Title: Taf1a (TATA box-binding protein-associated factor RNA polymerase I subunit A) in Mus musculus [P97357]

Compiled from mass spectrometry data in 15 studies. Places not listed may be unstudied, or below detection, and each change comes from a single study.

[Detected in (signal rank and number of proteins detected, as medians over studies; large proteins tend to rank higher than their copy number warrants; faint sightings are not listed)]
embryonic stem cells | no. 3300 of 4900 (3 studies, 3000 to 4900)
embryonic fibroblasts | no. 4600 of 9000 (1 study)
Neuro-2a cells | no. 4200 of 7200 (2 studies, 3700 to 4700)
CD8+ T cells | no. 4500 of 6800 (3 studies, 4400 to 5100)
pluripotent stem cells | no. 4900 of 7000 (1 study)

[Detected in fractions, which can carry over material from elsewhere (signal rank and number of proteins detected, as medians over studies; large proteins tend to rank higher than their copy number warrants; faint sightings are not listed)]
embryonic stem cells, chromatin | no. 2000 of 7900 (1 study)

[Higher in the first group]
primary B cells from mouse lymph nodes; activated vs naive: 2.3x (n=3)
B cells purified from lymph nodes of adult C57BL/6 mice; anti-CD40 + IL-4 (40 h) vs naive: 2x (n=3)
B cells purified from lymph nodes of adult C57BL/6 mice; anti-IgM + anti-CD40 (40 h) vs naive: 2x (n=3)
B cells purified from lymph nodes of adult C57BL/6 mice; anti-IgM + anti-CD40 + IL-4 (40 h) vs naive: 2.4x (n=3)
B cells purified from lymph nodes of adult C57BL/6 mice; anti-IgM + IL-4 (40 h) vs naive: 2x (n=3)
primary CD4+ T cells from mice transduced with an empty vector; CD3/CD28 activation for 24 h vs non-stimulated, empty vector: 1.7x (n=4)
primary CD4+ T cells from mice transduced with an empty vector; CD3/CD28 activation for 48 h vs non-stimulated, empty vector: 1.7x (n=4)
mouse Hepa1-6 hepatoma cells; 6-AN/Cys@ZIF-8 (24 h) vs untreated: 2.3x (n=4)
sorted male germ cells from mouse testis; early pachytene vs zygotene spermatocytes: 1.5x (n=3)

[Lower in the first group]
splenic follicular B cells from mice, sorted and activated in culture with anti-IgM and IL-4 for 24 h; Myc knockout vs control: 1.9x (n=3)
sorted male germ cells from mouse testis; early diplotene vs late pachytene spermatocytes: 1.6x (n=3)